== Proximity partners of a dsRNA-binding-deficient ADAR1 p110 mutant in untreated human Flp-In T-REx 293 cells ==

ADAR1 binds double-stranded RNA through three dsRNA-binding domains. The EAA mutant carries substitutions that abolish this binding. BirA*-tagged EAA p110 was expressed in untreated human Flp-In T-REx 293 cells, and proteins biotinylated near it were purified on streptavidin and compared with those labelled by BirA-GFP.

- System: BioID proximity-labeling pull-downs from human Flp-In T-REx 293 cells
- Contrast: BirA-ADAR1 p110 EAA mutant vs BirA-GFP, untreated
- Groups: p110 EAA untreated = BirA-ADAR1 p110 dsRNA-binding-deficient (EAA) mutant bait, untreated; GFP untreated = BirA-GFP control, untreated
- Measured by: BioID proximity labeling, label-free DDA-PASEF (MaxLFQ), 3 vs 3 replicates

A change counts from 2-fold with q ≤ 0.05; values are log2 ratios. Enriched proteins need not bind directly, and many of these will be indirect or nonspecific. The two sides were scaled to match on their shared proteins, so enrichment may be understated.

Of 500 proteins compared, 153 were enriched.

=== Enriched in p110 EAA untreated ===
gene	accession	log2_fold_change	consistent_replicates	q
TOX4	O94842	+2.4	3/3	7e-05
RPL18A	Q02543	+2.1	3/3	0.0005
SLC25A5	P05141	+1.9	3/3	0.0003
DHX9	Q08211	+1.8	3/3	0.0002
DDX39B	Q13838	+1.8	3/3	0.004
RPS8	P62241	+1.7	3/3	0.0002
HNRNPR	O43390	+1.7	3/3	0.004
CHD8	Q9HCK8	+1.5	3/3	0.003
SAP30BP	Q9UHR5	+1.5	3/3	0.001
TUBA1B	P68363	+1.4	3/3	0.009
PFN1	P07737	+1.4	3/3	0.004
RPS6	P62753	+1.3	3/3	0.002
RPL18	Q07020	+1.3	3/3	0.005
RACK1	P63244	+1.3	3/3	0.001
TUBB	P07437	+1.2	3/3	0.03
TRIM28	Q13263	+1.2	3/3	0.0009
PRMT1	Q99873	+1.2	3/3	0.0005
ILF3	Q12906	+1.1	3/3	0.007
RAN	P62826	+1.1	3/3	0.003
ATP2A2	P16615	+1.1	3/3	0.003
ZBTB33	Q86T24	+1.1	3/3	0.001
SUPT16H	Q9Y5B9	+1.1	3/3	0.001
PFAS	O15067	+1.1	3/3	0.003
DDX27	Q96GQ7	+1.0	3/3	0.006
CHD4	Q14839	+1.0	3/3	0.002
FASN	P49327	+1.0	3/3	0.004
PRKDC	P78527	+1.0	3/3	0.002
SNRNP200	O75643	+1.0	3/3	0.003

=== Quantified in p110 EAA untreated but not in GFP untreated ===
symbol	protein_id	replicates_detected
ADAR	P55265	3/3
ESYT1	Q9BSJ8	3/3
UBE2O	Q9C0C9	3/3
GTF2A1	P52655	3/3
TRIR	Q9BQ61	3/3
RPL11	P62913	3/3
TUT4	Q5TAX3	3/3
KIF4A	O95239	3/3
KIF20B	Q96Q89	3/3
CBX1	P83916	3/3
FBL	P22087	3/3
RPSA	P08865	3/3
SUB1	P53999	3/3
RPL23	P62829	3/3
TFIP11	Q9UBB9	3/3
C1orf52	Q8N6N3	3/3
SRSF11	Q05519	3/3
PRPF8	Q6P2Q9	3/3
PSME3	P61289	3/3
SLC25A6	P12236	3/3
USP24	Q9UPU5	3/3
ACOT7	O00154	3/3
NUDCD2	Q8WVJ2	3/3
PRMT5	O14744	3/3
RNF113A	O15541	3/3
CAD	P27708	3/3
MYBBP1A	Q9BQG0	3/3
RPS9	P46781	3/3
HEATR1	Q9H583	3/3
BUB3	O43684	3/3
SCAF4	O95104	3/3
PCNA	P12004	3/3
MSH6	P52701	3/3
NAT10	Q9H0A0	3/3
HNRNPA3	P51991	3/3
POP1	Q99575	3/3
NARS1	O43776	3/3
ARID3B	Q8IVW6	3/3
CIC	Q96RK0	3/3
HUWE1	Q7Z6Z7	3/3
EIF4H	Q15056	3/3
ARF3	P61204	3/3
MTA1	Q13330	3/3
CCNK	O75909	3/3
ZNHIT6	Q9NWK9	3/3
DHX30	Q7L2E3	3/3
MCM5	P33992	3/3
RPL9	P32969	3/3
CRNKL1	Q9BZJ0	3/3
NSA2	O95478	3/3
MCM3	P25205	3/3
CSE1L	P55060	3/3
CHD7	Q9P2D1	3/3
TCF20	Q9UGU0	3/3
CDK12	Q9NYV4	3/3
DHX38	Q92620	3/3
HNRNPH1	P31943	3/3
NSUN2	Q08J23	3/3
KMT2A	Q03164	3/3
GNB1	P62873	3/3
TUBA1C	Q9BQE3	3/3
GSE1	Q14687	3/3
HDGFL2	Q7Z4V5	3/3
ARID4B	Q4LE39	3/3
SMAP	O00193	3/3
CCAR2	Q8N163	3/3
HACD3	Q9P035	3/3
KIF23	Q02241	3/3
POLA1	P09884	3/3
MCM4	P33991	3/3
GTF2F2	P13984	3/3
EXOSC9	Q06265	3/3
ZBTB9	Q96C00	3/3
CCT7	Q99832	3/3
DNTTIP2	Q5QJE6	3/3
BRCA1	P38398	3/3
NACC1	Q96RE7	3/3
COIL	P38432	3/3
PRCC	Q92733	3/3
FUS	P35637	3/3
EMSY	Q7Z589	3/3
RAD21	O60216	3/3
CPNE3	O75131	3/3
RPL13A	P40429	3/3
NCBP3	Q53F19	3/3
UBA2	Q9UBT2	3/3
RPL5	P46777	3/3
GTF2I	P78347	3/3
SRM	P19623	3/3
PTGES3	Q15185	3/3
AHCY	P23526	3/3
DNMT1	P26358	3/3
TAF1	P21675	3/3
CAPZA1	P52907	3/3
SETD2	Q9BYW2	3/3
PPM1G	O15355	3/3
WDR77	Q9BQA1	3/3
NOL11	Q9H8H0	3/3
LENG8	Q96PV6	3/3
WDR36	Q8NI36	3/3
HNRNPUL1	Q9BUJ2	3/3
NBN	O60934	3/3
SUPT5H	O00267	3/3
EIF3D	O15371	3/3
PRDX4	Q13162	3/3
GDI2	P50395	3/3
EP400	Q96L91	3/3
CBR1	P16152	3/3
FANCI	Q9NVI1	3/3
SRSF5	Q13243	3/3
AKAP17A	Q02040	3/3
BPTF	Q12830	3/3
ATRX	P46100	3/3
SLU7	O95391	3/3
ARID1A	O14497	3/3
SENP6	Q9GZR1	3/3
ZNF451	Q9Y4E5	3/3
CHERP	Q8IWX8	3/3
XRN2	Q9H0D6	3/3
DGCR8	Q8WYQ5	3/3
TARS1	P26639	3/3
BRIP1	Q9BX63	3/3
PAK1IP1	Q9NWT1	3/3
TSHZ3	Q63HK5	3/3
NUP205	Q92621	3/3

Chromatin and transcription regulators feature prominently, including TOX4, CHD8, CHD4, TRIM28, the methyl-DNA binder Kaiso (ZBTB33) and CBX1. Several ribosomal proteins and nucleolar factors such as fibrillarin and RPL11 also appear. ILF3 is enriched only about 2-fold.